## Cholesterol esterase (SCO5420), Streptomyces coelicolor

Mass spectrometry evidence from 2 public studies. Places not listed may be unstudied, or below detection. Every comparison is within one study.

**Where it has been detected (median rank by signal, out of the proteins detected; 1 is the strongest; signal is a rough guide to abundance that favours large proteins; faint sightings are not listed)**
cultured cells; #1100 of 2000 (2 studies, 1000 to 1300)

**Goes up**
Streptomyces coelicolor colonies grown on SFM agar | strain 2H1I vs wild type | 1.7-fold (n=3)
Streptomyces coelicolor colonies grown on SFM agar | strain 9H1A vs wild type | 1.5-fold (n=3)